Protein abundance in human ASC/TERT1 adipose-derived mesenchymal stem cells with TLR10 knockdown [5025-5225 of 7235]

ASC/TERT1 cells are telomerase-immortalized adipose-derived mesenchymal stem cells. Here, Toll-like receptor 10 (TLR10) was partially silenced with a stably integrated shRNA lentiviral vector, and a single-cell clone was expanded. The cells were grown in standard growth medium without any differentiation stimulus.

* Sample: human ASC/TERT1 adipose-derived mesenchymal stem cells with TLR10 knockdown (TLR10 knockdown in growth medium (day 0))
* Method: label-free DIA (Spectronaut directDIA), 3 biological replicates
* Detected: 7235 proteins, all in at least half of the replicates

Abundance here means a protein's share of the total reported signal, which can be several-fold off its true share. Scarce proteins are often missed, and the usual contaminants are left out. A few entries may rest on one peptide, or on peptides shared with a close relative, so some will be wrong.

5025. DAXX  8.7 ppm
5026. CEP170B  8.7 ppm
5027. GCA  8.7 ppm
5028. CSNK1E  8.6 ppm
5029. PRUNE1  8.6 ppm
5030. PRICKLE2  8.6 ppm
5031. CDKN2C  8.6 ppm
5032. TMEM126B  8.6 ppm
5033. TSR3  8.6 ppm
5034. RSBN1  8.6 ppm
5035. UCHL1  8.6 ppm
5036. CD55  8.6 ppm
5037. NACA4P  8.6 ppm
5038. UTP11  8.6 ppm
5039. SLC8A1  8.6 ppm
5040. LTN1  8.6 ppm
5041. SELENOT  8.6 ppm
5042. DDX10  8.6 ppm
5043. QPCTL  8.6 ppm
5044. PIK3R1  8.5 ppm
5045. GOLGA1  8.5 ppm
5046. CAPN7  8.5 ppm
5047. HDHD3  8.5 ppm
5048. TSPAN6  8.5 ppm
5049. UTP23  8.5 ppm
5050. UBAP2  8.5 ppm
5051. URB1  8.5 ppm
5052. PEX10  8.5 ppm
5053. RABIF  8.5 ppm
5054. ARL15  8.5 ppm
5055. CLCN5  8.5 ppm, seen in 2 of 3
5056. VTI1A  8.5 ppm
5057. NT5DC1  8.5 ppm
5058. IGFBP7  8.5 ppm
5059. ZNF384  8.5 ppm
5060. PLSCR1  8.5 ppm
5061. EHMT2  8.4 ppm
5062. DDX55  8.4 ppm
5063. CTRB1/CTRB2  8.4 ppm
5064. EIF4EBP2  8.4 ppm
5065. HSP90AA2P  8.4 ppm
5066. HMGN3  8.4 ppm
5067. TRPS1  8.4 ppm
5068. SPC24  8.4 ppm
5069. PTER  8.4 ppm
5070. SLC16A2  8.4 ppm
5071. FDX2  8.4 ppm
5072. CCDC88A  8.4 ppm
5073. KHDC4  8.4 ppm
5074. APBB1  8.4 ppm
5075. RALGPS2  8.4 ppm
5076. EED  8.4 ppm
5077. TCF20  8.4 ppm
5078. UBE2F  8.4 ppm
5079. HPS5  8.4 ppm
5080. AMFR  8.4 ppm
5081. DCAF1  8.4 ppm
5082. BTBD8  8.3 ppm
5083. ITPK1  8.3 ppm
5084. ANAPC1  8.3 ppm
5085. KIAA1143  8.3 ppm
5086. COIL  8.3 ppm
5087. PTPN13  8.3 ppm
5088. MICAL2  8.3 ppm
5089. PNO1  8.3 ppm
5090. STX16  8.3 ppm
5091. RPF1  8.3 ppm
5092. SAP130  8.3 ppm
5093. DEGS1  8.3 ppm
5094. FCF1  8.3 ppm
5095. TSHZ3  8.3 ppm
5096. GINS3  8.2 ppm
5097. SARM1  8.2 ppm
5098. DNAJC25  8.2 ppm
5099. PQBP1  8.2 ppm
5100. ALKBH4  8.2 ppm
5101. SFSWAP  8.2 ppm
5102. DYM  8.2 ppm
5103. MAP2K7  8.2 ppm
5104. CLEC11A  8.2 ppm
5105. ENOSF1  8.2 ppm
5106. ABCC4  8.2 ppm
5107. FAM234B  8.2 ppm
5108. COMMD5  8.2 ppm
5109. LOX  8.2 ppm
5110. STAB1  8.2 ppm, seen in 2 of 3
5111. KIF3B  8.2 ppm
5112. ZNF30  8.2 ppm
5113. LIG1  8.2 ppm
5114. CENPB  8.2 ppm
5115. OTUD7B  8.2 ppm
5116. STEAP2  8.2 ppm
5117. UBASH3B  8.2 ppm
5118. NOA1  8.1 ppm
5119. FN3K  8.1 ppm
5120. PRKAB2  8.1 ppm
5121. OSBPL10  8.1 ppm
5122. SLC38A10  8.1 ppm
5123. WNT5A  8.1 ppm
5124. PAX6  8.1 ppm
5125. NMRAL1  8.1 ppm
5126. GFM2  8.1 ppm
5127. C1RL  8.1 ppm
5128. DNAAF5  8.1 ppm
5129. PFKFB3  8.1 ppm
5130. SNTB1  8.1 ppm
5131. IDUA  8.1 ppm
5132. TRRAP  8.1 ppm
5133. LYSMD2  8.1 ppm
5134. MAML2  8.1 ppm
5135. RAB27B  8.1 ppm
5136. HAX1  8.1 ppm
5137. TCF7  8.1 ppm
5138. NUP42  8.1 ppm
5139. MRTFB  8.1 ppm
5140. MDFIC  8.1 ppm
5141. SBF2  8.1 ppm
5142. ITCH  8.1 ppm
5143. ZC3H11A  8 ppm
5144. PCBD2  8 ppm
5145. SMG9  8 ppm
5146. C2orf49  8 ppm
5147. CMC4  8 ppm
5148. TMEM135  8 ppm
5149. TRAF6  8 ppm
5150. IFT88  8 ppm
5151. BBX  8 ppm
5152. TFE3  8 ppm
5153. NAA80  8 ppm
5154. MED30  8 ppm
5155. MSTO1  8 ppm
5156. ATP9B  8 ppm
5157. OAS3  8 ppm
5158. PI4KB  8 ppm
5159. TP53BP2  8 ppm
5160. TXNIP  8 ppm
5161. ANKLE2  8 ppm
5162. CENPC  8 ppm
5163. RASA3  8 ppm
5164. ETFDH  8 ppm
5165. PSTPIP2  7.9 ppm
5166. POLR3B  7.9 ppm
5167. FRMD8  7.9 ppm
5168. GTF2H4  7.9 ppm
5169. APH1B  7.9 ppm
5170. SMAP1  7.9 ppm
5171. TSEN34  7.9 ppm
5172. ITSN2  7.9 ppm
5173. NAXD  7.9 ppm
5174. BBS2  7.9 ppm
5175. PHF23  7.9 ppm
5176. SLC39A10  7.9 ppm
5177. MTIF3  7.9 ppm
5178. GALK2  7.9 ppm
5179. UBALD1  7.9 ppm
5180. GTF2H1  7.9 ppm
5181. DNAJC30  7.9 ppm
5182. ANKZF1  7.9 ppm
5183. SIAE  7.9 ppm
5184. DERA  7.9 ppm
5185. TRIT1  7.9 ppm
5186. C1orf122  7.8 ppm
5187. BCL7A/BCL7B  7.8 ppm
5188. MED4  7.8 ppm
5189. FYTTD1  7.8 ppm
5190. FAM118B  7.8 ppm
5191. BBS7  7.8 ppm
5192. CEP290  7.8 ppm
5193. PHF2  7.8 ppm
5194. PUM2  7.8 ppm
5195. ISCA1  7.8 ppm
5196. SLC41A1/SLC41A3/SLC41A2  7.8 ppm
5197. RGS19  7.8 ppm
5198. CACUL1  7.8 ppm
5199. PIK3R4  7.8 ppm
5200. HACD2  7.8 ppm
5201. DTX3L  7.8 ppm
5202. RACGAP1  7.8 ppm
5203. HFE  7.8 ppm
5204. LDLRAP1  7.8 ppm
5205. UNK  7.8 ppm
5206. PANK2  7.8 ppm
5207. SHANK2  7.7 ppm, seen in 2 of 3
5208. KDM3B  7.7 ppm
5209. NMRK1  7.7 ppm
5210. OTUD4  7.7 ppm
5211. RTN1  7.7 ppm
5212. PHLDA3  7.7 ppm
5213. FAM32A  7.7 ppm
5214. PLCL2  7.7 ppm
5215. EXOC6  7.7 ppm
5216. PPIL2  7.7 ppm
5217. TRAPPC8  7.7 ppm
5218. PAWR  7.7 ppm
5219. TRMT61B  7.7 ppm
5220. DCDC1  7.7 ppm
5221. TMEM63A  7.7 ppm
5222. PPP1R42  7.7 ppm
5223. PAF1  7.7 ppm
5224. COLEC12  7.7 ppm
5225. CCNY  7.7 ppm